Title: Plasmodium falciparum Uncharacterized protein (PF3D7_0313800) [C0H472]

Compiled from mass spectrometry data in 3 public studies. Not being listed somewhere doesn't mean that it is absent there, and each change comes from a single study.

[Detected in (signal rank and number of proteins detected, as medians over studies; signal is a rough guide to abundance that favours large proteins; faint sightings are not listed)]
asexual blood stage (Plasmodium falciparum with Homo sapiens) | no. 2600 of 5900 (1 study)
cultured cells | no. 2200 of 3500 (1 study)
gametocytes | no. 2500 of 4300 (1 study)